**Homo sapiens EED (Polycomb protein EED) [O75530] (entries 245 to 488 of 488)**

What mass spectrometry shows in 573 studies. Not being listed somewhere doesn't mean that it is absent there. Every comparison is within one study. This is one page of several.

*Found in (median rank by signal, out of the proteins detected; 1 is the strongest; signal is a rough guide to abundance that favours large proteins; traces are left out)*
Burkitt lymphoma tumor: rank 2800 of 4900 (1 study)
RPMI-8226 cells: rank 3200 of 6200 (2 studies, 2900 to 3400)
PL-21 cells: rank 3100 of 5700 (1 study)
SK-MEL-28 cells: rank 4200 of 11000 (1 study)
H441 cells: rank 3600 of 7700 (2 studies, 3300 to 3800)
imBMEP-A cells: rank 2400 of 3500 (1 study)
fibroblasts (Homo sapiens with human cytomegalovirus): rank 3300 of 6600 (1 study)
EA.hy926 cells: rank 3600 of 7900 (2 studies, 3000 to 4300)
trophectoderm-like cells: rank 3800 of 8600 (1 study)
hTERT RPE-1 cells: rank 3600 of 7800 (2 studies, 3500 to 3800)
SW1990 cells: rank 3400 of 7000 (1 study)
HK-2 cells: rank 2800 of 4600 (2 studies, 2600 to 3000)
AML cells: rank 3200 of 5800 (4 studies, 2400 to 4600)
melanoma cells: rank 3600 of 7400 (1 study)
iPSC-derived neurons: rank 3600 of 7500 (4 studies, 2400 to 5100)
NCI-H1568 cells: rank 3500 of 7200 (1 study)
A549-hACE2 cells (Homo sapiens with Severe acute respiratory syndrome coronavirus 2): rank 3400 of 6700 (1 study)
pluripotent stem cells: rank 3200 of 5600 (1 study)
COR-L24 cells: rank 3900 of 8500 (1 study)
NB1 cells: rank 3900 of 8300 (2 studies, 3400 to 4300)
HFFF-TERT fibroblasts (Homo sapiens with Vaccinia virus): rank 3500 of 6900 (2 studies, 3500 to 3600)
neural stem cells: rank 3900 of 8400 (2 studies, 3300 to 4500)
patient-derived tumoroids: rank 3500 of 6600 (1 study)
SIG-M5 cells: rank 3300 of 5800 (1 study)
proximal tubular epithelial cells: rank 3400 of 6400 (1 study)
A549-hACE2 cells: rank 3500 of 6700 (1 study)
AC16 cells: rank 3500 of 6500 (2 studies, 3400 to 3600)
OVSAHO cells: rank 3100 of 5000 (1 study)
HFFF-TERT fibroblasts: rank 3600 of 6900 (2 studies, 3500 to 3700)
EBC-1 cells: rank 3700 of 7100 (1 study)
medulloblastoma: rank 3800 of 7700 (2 studies, 3200 to 4400)
peripheral blood leukemia cells: rank 3300 of 5600 (3 studies, 2500 to 3400)
PNT1A cells: rank 3200 of 5300 (1 study)
Panc 10.05 cells: rank 3200 of 5500 (1 study)
GAMG cells: rank 3700 of 7000 (2 studies, 3200 to 4100)
PSN1 cells: rank 4200 of 8900 (1 study)
LNCaP cells: rank 3600 of 6500 (4 studies, 2700 to 3800)
AMO-1 cells: rank 3200 of 5300 (1 study)
MM6 cells: rank 3400 of 5900 (1 study)
WM239A cells: rank 3800 of 7200 (1 study)
cerebral organoids: rank 3800 of 7200 (4 studies, 2700 to 4100)
MCF7 and T47D cells: rank 3800 of 7400 (1 study)
KM12L4a cells: rank 3400 of 5600 (1 study)
GSC456 glioblastoma stem cells: rank 3800 of 7000 (1 study)
peripheral blood AML blasts: rank 3300 of 5500 (1 study)
keratinocytes: rank 2900 of 4200 (1 study)
HPNE cells: rank 3200 of 4900 (1 study)
SK-OV-3 cells: rank 3100 of 4900 (1 study)
tonsil: rank 3200 of 5000 (1 study)
A549-ACE2 cells (Homo sapiens with Severe acute respiratory syndrome-related coronavirus): rank 3400 of 5700 (1 study)
OCI-AML5 cells: rank 3500 of 5900 (1 study)
embryoid bodies: rank 3100 of 4700 (1 study)
SK-N-BE(2) cells: rank 3700 of 6600 (2 studies, 2200 to 5200)
Hs 578T cells: rank 3400 of 5500 (1 study)
cardiac organoids: rank 3700 of 6600 (1 study)
OCI-AML2 cells: rank 3300 of 5200 (2 studies, 2800 to 3800)
Capan-2 cells: rank 3200 of 4900 (1 study)
HFF-1 cells (Homo sapiens with Human betaherpesvirus 5): rank 3300 of 5100 (1 study)
HUVEC: rank 4300 of 8900 (2 studies, 3000 to 5600)
H1299 cells: rank 4000 of 7500 (2 studies, 3200 to 4800)
OECM-1 cells: rank 3800 of 6700 (1 study)
Ewing sarcoma cells: rank 4000 of 7300 (1 study)
prostate cancer organoids: rank 3900 of 7100 (1 study)
liver metastasis: rank 3900 of 7000 (1 study)
osteoblasts: rank 3900 of 7100 (1 study)
A549-ACE2 cells: rank 3500 of 5700 (3 studies, 3300 to 4000)
BT-474 cells: rank 3600 of 6100 (3 studies, 1500 to 4200)
U-87 MG cells: rank 4100 of 7900 (2 studies, 3900 to 4400)
SKM-1 cells: rank 3600 of 6000 (1 study)
HFFF-TERT fibroblasts (Homo sapiens with Human betaherpesvirus 5): rank 4100 of 7800 (1 study)
glioblastoma cells: rank 4400 of 8700 (2 studies, 2000 to 6800)
KYSE-270 cells: rank 4300 of 8300 (1 study)
liver sinusoidal endothelial cells: rank 3900 of 6800 (1 study)
MCF10A cells: rank 4000 of 7200 (5 studies, 1300 to 4300)
22Rv1 cells: rank 3500 of 5600 (6 studies, 1900 to 4600)
bone marrow plasma cells: rank 3700 of 5900 (1 study)
K029A cells: rank 3900 of 6600 (1 study)
ARPE-19 cells: rank 4300 of 8300 (1 study)
NCI-H292 cells: rank 3700 of 6000 (1 study)
KURAMOCHI cells: rank 3400 of 5100 (1 study)
HPAF-II cells: rank 3400 of 4900 (1 study)
A549-ACE2 cells (Homo sapiens with Severe acute respiratory syndrome coronavirus 2): rank 3700 of 5700 (3 studies, 3200 to 4200)
SNU-387 cells: rank 3900 of 6300 (2 studies, 2600 to 5100)
VCaP cells: rank 4100 of 7100 (1 study)
blastocyst: rank 3700 of 5800 (1 study)
CD34+ hematopoietic stem/progenitor cells: rank 4100 of 7000 (1 study)
induced neurons: rank 4300 of 7600 (3 studies, 3700 to 5000)
HFFF2 cells: rank 4000 of 6700 (1 study)
brain organoids (Homo sapiens with Oropouche virus): rank 3600 of 5200 (1 study)
PC-3 cells: rank 4400 of 7600 (3 studies, 3900 to 4800)
mesenchymal stem cells: rank 4300 of 7500 (1 study)
AGS cells: rank 3600 of 5300 (3 studies, 3400 to 3700)
vertebra bone marrow: rank 3700 of 5400 (1 study)
telencephalic organoids: rank 3900 of 5900 (1 study)
N/TERT-1 keratinocytes: rank 4200 of 6900 (1 study)
GP2d cells: rank 4000 of 6200 (1 study)
SKOV3-IP1 cells: rank 4100 of 6300 (1 study)
astrocytes (Homo sapiens with Human immunodeficiency virus 1 with Severe acute respiratory syndrome coronavirus 2): rank 3800 of 5600 (1 study)
colorectal adenoma: rank 4100 of 6300 (2 studies, 3500 to 4600)
enteroids: rank 4100 of 6300 (1 study)
TT cells: rank 4700 of 8100 (1 study)
IMR-90 cells: rank 4500 of 7500 (1 study)
ovarian tumor: rank 4800 of 8100 (2 studies, 4200 to 5400)
choroid plexus organoids: rank 4300 of 6300 (1 study)
hESC-derived organoids: rank 4600 of 7200 (1 study)
LX-2 cells: rank 4700 of 7300 (2 studies, 4200 to 5200)
MFM223 and MDA-MB-231 cells: rank 4600 of 6900 (1 study)
iPSC-derived dopaminergic neurons: rank 5200 of 8800 (1 study)
placenta barrier model: rank 4700 of 7200 (1 study)
kidney tubular epithelial cells: rank 5400 of 9200 (1 study)
iPSC-derived retinal pigment epithelium: rank 4900 of 7600 (1 study)
endothelial colony forming cells: rank 5200 of 8300 (1 study)
lentoid bodies: rank 5400 of 8700 (1 study)
A-498 cells: rank 5000 of 7400 (1 study)
brain endothelial cells: rank 5400 of 8500 (1 study)
lung: rank 5800 of 9800 (2 studies, 5300 to 6400)
LPS141 cells: rank 5400 of 8200 (1 study)
aortic endothelial cells: rank 5600 of 8600 (1 study)
kidney endothelial cells: rank 5900 of 8500 (1 study)

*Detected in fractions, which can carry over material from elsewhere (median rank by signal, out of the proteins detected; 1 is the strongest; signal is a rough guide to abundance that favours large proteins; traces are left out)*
HEK293 cells, chromatin: rank 620 of 4500 (1 study)
RPE1 cells, chromatin: rank 850 of 4600 (1 study)
Jurkat cells, extracellular vesicles: rank 840 of 3600 (1 study)
HEK293F cells, nucleus: rank 1000 of 5100 (1 study)
KBM-7 cells, chromatin: rank 880 of 3200 (1 study)
Huh7 cells, nucleus: rank 1200 of 4200 (1 study)

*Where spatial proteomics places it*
nucleus: U2OS cells, NCI-H1975 cells, NCI-H2009 cells, HEK293 cells, iNeurons, CFBE41o- cells

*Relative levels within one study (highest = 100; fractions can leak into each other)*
RKO cells 100, HT-29 cells 44, induced pluripotent stem cells 42
RS4;11 cells 100, SD-1 cells 98, KG-1a cells 88, NB4 cells 86, down to OCI-AML2 cells 41
SU.86.86 cells 100, COR-L24 cells 69, KYSE-270 cells 48, TT cells 39
induced pluripotent stem cells 100, HUVEC 11, iPSC-derived endothelial cells 8
Jurkat cells 100, HEK293T cells 62, CAL-33 cells 56, SK-N-AS cells 20
HLE cells 100, HuH-6 cells 94, HLF cells 92, HuH-1 cells 82, down to SNU-387 cells 29
Jurkat cells 100, K562 cells 91, SK-MEL-147 cells 83, BLM cells 73, down to LPS141 cells 14
AsPC-1 cells 100, HPAC cells 97, SW1990 cells 61, PANC-1 cells 59, down to MIA PaCa-2 cells 43
HLE cells 100, Huh-6 cells 94, HLF cells 92, HuH-1 cells 83, down to SNU-387 cells 29
GIN8 cells 100, GIN28 cells 87, GIN31 cells 68, astrocytes 49
A2780 cells 100, JHOC-5 cells 90, IGROV1 cells 77, CaOV3 cells 70, down to KURAMOCHI cells 44
fractions of neural stem cells: nucleus 100, whole 32, cytosol 21
MOLM-16 cells 100, K562 cells 50, NOMO-1 cells 35
fractions of HEK293T cells: whole 100, microsomes 76, SEC61b-positive ER membrane vesicles 27

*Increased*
human A549 lung adenocarcinoma cells pre-treated with interferon alpha | RTCB knockout vs non-targeting control, both pre-treated with interferon alpha | quantified only in RTCB KO (n=4)
surgically resected breast tissue from patients with triple-negative breast cancer | triple-negative breast tumor vs matched adjacent non-tumor tissue | 1.7× (n=9)
primary chronic lymphocytic leukemia B cells from peripheral blood of patients, cultured ex vivo | 24 h after BCR stimulation vs before stimulation | 1.5× (n=6)
primary chronic lymphocytic leukemia B cells from peripheral blood of patients, cultured ex vivo | 48 h after BCR stimulation vs before stimulation | 2.2× (n=6)
primary chronic lymphocytic leukemia B cells from peripheral blood of patients, cultured ex vivo | 96 h after BCR stimulation vs before stimulation | 1.6× (n=6)
human HFF-1 foreskin fibroblasts | HCMV infection (72 h) vs mock, in wild-type cells | 2.1× (n=4)
human HFF-1 foreskin fibroblasts | HCMV infection (48 h) vs mock, in ZAP knockout cells | 1.7× (n=4)
human HFF-1 foreskin fibroblasts | HCMV infection (72 h) vs mock, in ZAP knockout cells | 2.3× (n=4)
human induced pluripotent stem cells 201B7 vs human dermal fibroblasts HDF1388 in culture | iPSC 201B7 vs parental dermal fibroblasts | 4.3× (n=3)
human KOLF2.1J iPSCs differentiated into neurons in culture | day 3 of neuronal differentiation vs undifferentiated iPSCs | 1.7× (n=5)
human K029A melanoma cells | chronic BRAF-inhibitor resistant vs parental, both DMSO-treated | 1.4× (n=3)
early-stage non-small cell lung cancer tumours | large cell neuroendocrine carcinoma vs adenocarcinoma | 1.8× (n=10)
IL-2 expanded human MAIT cells isolated from blood and cultured | stimulation (anti-CD3/CD28, IL-12, IL-18, 18 h) vs IL-2 only | 1.8× (n=4)
human MDA-MB-231 breast cancer cells | CX-5461 (18 h) vs untreated | 1.5× (n=5)
in vitro stimulated primary human T cells | chronic vs acute stimulation at day 6 | 4.2× (n=3)
in vitro stimulated primary human T cells | chronic vs acute stimulation at day 8 | 3.3× (n=3)
human umbilical vein endothelial cells (HUVEC) cultured under flow or static conditions | laminar vs oscillatory shear stress | 2.2× (n=4)

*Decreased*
human 1BR3-hTERT immortalized fibroblasts | 6 Gy irradiation (48 h) vs untreated, in PBRM1 knockout cells | 1.6× (n=2)
human A375 melanoma cells | vemurafenib (24 h) vs untreated | 1.8× (n=3)
human A549 lung adenocarcinoma cells | dexamethasone (1 µM, 48 h) vs untreated | 1.7× (n=4)
human A549 lung carcinoma cells | PRDX6 knockdown vs control siRNA | quantified only in Control (n=3)
human cerebral organoids derived from stem cells | day 70 vs day 0 of differentiation | 1.6× (n=4)
human cerebral organoids derived from stem cells | day 120 vs day 0 of differentiation | 1.6× (n=4)
10-week cortical organoids differentiated from human induced pluripotent stem cells vs human induced pluripotent stem cells (UCLiOO017-A-1 line) | cortical organoids (IDMA medium) vs undifferentiated iPSCs | 3.7× (n=3)
10-week cortical organoids differentiated from human induced pluripotent stem cells vs human induced pluripotent stem cells (UCLiOO017-A-1 line) | cortical organoids (BrainPhys medium) vs undifferentiated iPSCs | 3.3× (n=3)
human EW-7 Ewing sarcoma cells with doxycycline-inducible EWSR1-FLI1 shRNA | doxycycline-induced EWSR1-FLI1 knockdown vs untreated | 1.8× (n=3)
human HCC827 lung adenocarcinoma cells | gefitinib-resistant HCC827/GR vs parental HCC827 | 1.8× (n=3)
human HCT116 cells | indisulam (24 h) vs DMSO | 1.6× (n=6)
human HT-1080 fibrosarcoma cells | miR-940 overexpression vs control pre-miR transfection | 1.8× (n=4)
human imBMEP-A immortalized bone marrow erythroid progenitor cells | day 7 vs day 0 of differentiation | 2.2× (n=8)
NP-40-insoluble fraction of human IMR90 lung fibroblasts | replicative senescent vs proliferative | 1.7× (n=4)
NP-40-insoluble fraction of human IMR90 lung fibroblasts | replicative senescent vs proliferative, both ATP-supplemented | 1.6× (n=4)
NP-40-soluble fraction of human IMR90 lung fibroblasts | replicative senescent vs proliferative | 1.7× (n=4)
NP-40-soluble fraction of human IMR90 lung fibroblasts | replicative senescent vs proliferative, both ATP-supplemented | 1.7× (n=4)
total lysate of human IMR90 lung fibroblasts | replicative senescent vs proliferative | 2.1× (n=4)
proliferative early-passage human IMR90 lung fibroblasts | Inflachromene (5 days) vs untreated | 2.6× (n=3)
proliferative early-passage human IMR90 lung fibroblasts | serum starvation (0.01% FBS, 1 day) vs complete medium | 2.3× (n=3)
human hiPSC-derived Ngn2-induced neurons vs human hiPSCs | Ngn2-induced neurons (18 days) vs hiPSCs | 1.7× (n=2)
human iPSC-derived cells carrying doxycycline-inducible NGN2, cultured feeder-free | day 7 of neuronal induction vs undifferentiated iPSCs | 2.3× (n=3)
human iPSC-derived cells carrying doxycycline-inducible NGN2, cultured feeder-free | day 14 of neuronal induction vs undifferentiated iPSCs | 2.1× (n=3)
human iPSC-derived endothelial cells vs human induced pluripotent stem cells | iPSC-derived endothelial cells (day 21) vs undifferentiated iPSCs | 11× (n=3)
human induced pluripotent stem cells differentiated into keratinocytes in culture | day 17 of differentiation vs day 0 | 1.9× (n=5)
human KOLF2.1J iPSCs differentiated into neurons in culture | day 21 of neuronal differentiation vs undifferentiated iPSCs | 1.8× (n=5)
human KOLF2.1J iPSCs differentiated into neurons in culture | day 28 of neuronal differentiation vs undifferentiated iPSCs | 1.6× (n=5)
human Ff-I01 iPSCs differentiated into hepatocyte-like cells in 2D culture | day 11 of differentiation vs day 0 iPSCs | 1.6× (n=3)
human Ff-I01 iPSCs differentiated into hepatocyte-like cells in 2D culture | day 13 of differentiation vs day 0 iPSCs | 2.2× (n=3)
human Ff-I01 iPSCs differentiated into hepatocyte-like cells in 2D culture | day 17 of differentiation vs day 0 iPSCs | 3× (n=2)
human Ff-I01 iPSCs differentiated into hepatocyte-like cells in 2D culture | day 21 of differentiation vs day 0 iPSCs | 2.8× (n=3)
human jejunal enteroids derived from adult stem cells | basal-out suspension culture vs Matrigel culture, both in differentiation medium for 6 days | 3.1× (n=4)
NP-40-soluble proteins of human K562 cells | heat shock (1 h recovery) vs mock shock | 1.3× (n=3)
immortalized human KM155C25 skeletal muscle satellite cells | differentiation day 2 (48 h) vs proliferating myoblasts (day -1) | 1.3× (n=3)
immortalized human KM155C25 skeletal muscle satellite cells | differentiation day 3 (72 h) vs proliferating myoblasts (day -1) | 1.4× (n=3)
immortalized human KM155C25 skeletal muscle satellite cells | differentiation day 4 (96 h) vs proliferating myoblasts (day -1) | 1.4× (n=3)
human LNCaP cells grown in charcoal-stripped serum medium | 10 nM R1881 vs ethanol vehicle | 2.2× (n=3)
human LUHMES cells differentiated towards neurons in culture | day 15 of differentiation vs day 0, wild type | 1.9× (n=3)
human MCF10A cells | TGF-β1 (10 days) vs untreated | 1.3× (n=2)
human MDA-MB-231 breast cancer cells | palbociclib (7 days) vs DMSO, in serum-containing medium | 2.3× (n=2)
human MDA-MB-231 breast cancer cells | palbociclib (7 days) vs DMSO, serum-free medium for the last 24 h | 2.2× (n=3)
human MDA-MB-231 triple-negative breast cancer cells | radioresistant vs parental (radiosensitive) | 2.6× (n=3)
human OMM2.5 uveal melanoma cells expressing Cas9 with a doxycycline-inducible CDS2 sgRNA | doxycycline-induced CDS2 knockout vs DMSO vehicle | 1.5× (n=3)
human PANC-1 pancreatic cancer cells | RMC-7977 (168 h) vs DMSO | 1.6× (n=3)
pancreatic cells differentiated in vitro from human embryonic stem cell line HUES8 | day 59 duct-like organoids vs day 13 pancreatic progenitors | 1.4× (n=3)
human PC3 prostate cancer cells vs human RWPE-1 benign prostate epithelial cells | PC3 prostate cancer cells vs benign RWPE-1 cells, both in MEM | 1.6× (n=3)
human ReNcell neural stem cells differentiated into neurons | day 3 vs day 0 of neuronal induction, 2D culture | 1.9× (n=2)
human ReNcell neural stem cells differentiated into neurons | day 8 vs day 0 of neuronal induction, 2D culture | 2.3× (n=2)
human ReNcell neural stem cells differentiated into neurons | day 18 vs day 0 of neuronal induction, 2D culture | 2.6× (n=2)
human ReNcell neural stem cells differentiated into neurons | day 3 vs day 0 of neuronal induction, 3D culture | 1.4× (n=2)
human ReNcell neural stem cells differentiated into neurons | day 8 vs day 0 of neuronal induction, 3D culture | 1.3× (n=2)
human SH-SY5Y neuroblastoma cells | differentiated vs undifferentiated, wild type | 1.9× (n=3)
human SH-SY5Y neuroblastoma cells | FT671 vs DMSO, undifferentiated | 1.9× (n=3)
human SH-SY5Y neuroblastoma cells | retinoic acid then retinoic acid plus TPA in 10% FBS for 6 days vs undifferentiated | 1.6× (n=3)
human SH-SY5Y neuroblastoma cells | retinoic acid then retinoic acid plus TPA in 3% FBS for 6 days vs undifferentiated | 1.8× (n=3)
human SH-SY5Y neuroblastoma cells | differentiation for 10 days vs undifferentiated, wild type | 2.5× (n=3)
human SK-HEP-1 hepatocellular carcinoma cells | 3D culture vs 2D culture | 1.5× (n=4)
human SW1222 colorectal cancer cells | acidic pH 6.4 vs pH 7.4, both in hypoxia | 1.5× (n=3)
PMA-differentiated human THP-1 macrophages vs human THP-1 cells | PMA-differentiated M0 macrophages vs undifferentiated THP-1 monocytes | 1.8× (n=3)
human WaGa Merkel cell carcinoma cells | TA shRNA knockdown vs no knockdown, both with doxycycline for 9 days | 1.6× (n=3)
human WI-38 fibroblast cells | aging vs control | 2.5×

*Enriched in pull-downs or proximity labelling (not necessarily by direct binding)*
anti-FLAG pull-downs from human DU145 cells | SpCas9-Flag pull-down vs negative control pull-down | 3.7× (n=3)
anti-EED pull-downs from human fibroblasts vs anti-IgG pull-downs from human fibroblasts | EED pull-down vs IgG control, cycling cells | 2700× (n=3)
anti-EZH1 pull-downs from human fibroblasts vs anti-IgG pull-downs from human fibroblasts | EZH1 pull-down vs IgG control, cycling cells | 830× (n=3)
pull-downs from the nuclear fraction of DSP-crosslinked human HEK293-F cells | anti-CCT3 IP vs mock IgG IP, nuclear fraction | quantified only in nucleus CCT3 (n=4)
Strep-Tactin pull-downs from human HEK293T cell lysate | H1.2 pull-down vs empty beads | 18× (n=3)
Strep-tag pull-downs from human HEK293T cell lysate with recombinant H1.2 bait vs Strep-tag pull-downs from human HEK293T cell lysate with no bait protein | H1.2 pull-down vs beads only | quantified only in H1.2 wild-type (n=3)
streptavidin pull-downs of biotinylated proteins from live human HEK293T cells expressing APEX2 constructs | APEX2-lamin A fusion vs free APEX2 | 2.1× (n=4)
immunoprecipitates from human LM MEL45 melanoma cells | anti-EZH2 pull-down vs IgG control | quantified only in EZH2 IP (n=3)
human NCI-H69 small cell lung cancer cells | EZH2 ProtA-TurboID vs IgG control, after DMSO | 32× (n=3)
anti-Flag pull-downs from nuclear extracts of human ST88-14 cells | Flag-EZH2 pull-down vs control pull-down without Flag-EZH2 | quantified only in ST88-14 Flag-EZH2 (n=3)
anti-FLAG pull-downs from nuclear extracts of human U2OS cells | Flag-EZH2 pull-down vs untagged control, wild-type cells | quantified only in EZH2-Flag WT (n=3)

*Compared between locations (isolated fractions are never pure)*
Homo sapiens CD4+ T cells | nucleus vs cytosol, resting cells | 3× higher (n=3)
Homo sapiens cultured cells | nucleus vs cytoplasm in mock-infected cells | 150× higher (n=4)
Homo sapiens | foreskin fibroblasts vs HS980 embryonic stem cells | 1.7× lower (n=3)
Homo sapiens foreskin fibroblasts | nuclear vs cytoplasmic fraction, mock-infected | 8.6× higher (n=3)
Homo sapiens HEK293F cells | nuclear fraction vs cytoplasmic fraction | 12× higher (n=4)
Homo sapiens | HLE cells vs PH5CH hepatocytes | 1.8× higher (n=3)
Homo sapiens | HUVECs vs iPSCs | 8.3× lower (n=3)
sorted cells of the IDH1-mutant astrocytoma-derived line LGG275 after growth factor withdrawal | CD44-negative GLAST-negative oligodendrocyte-like cells vs CD44-positive GLAST-positive astrocyte-like cells | 1.6× higher (n=3)
human neural stem cells | nucleus vs whole cell input | 3.1× higher (n=4)
human neural stem cells | nucleus vs cytosol | 4.8× higher (n=4)
Homo sapiens | RKO cells vs iPSCs | 2.3× higher (n=3)

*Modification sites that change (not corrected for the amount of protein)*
K19 acetylation (O75530): human HAP1 cells | MS-275 (3 µM, 24 h) vs untreated | 1.5× higher (n=3)
K19 acetylation (O75530): human HAP1 cells | HDAC3 knockout with catalytically inactive HDAC3 vs wild type | 1.4× higher (n=3)
S34 phosphorylation (O75530): human SW-480 colorectal adenocarcinoma cells | LB-100 (4 µM, 12 h) vs untreated | 1.8× lower (n=4)
S34 phosphorylation (O75530): human U251 glioblastoma cells carrying doxycycline-inducible shRNA | DYRK1A knockdown (doxycycline 72 h) vs same cells without doxycycline | 1.9× higher (n=4)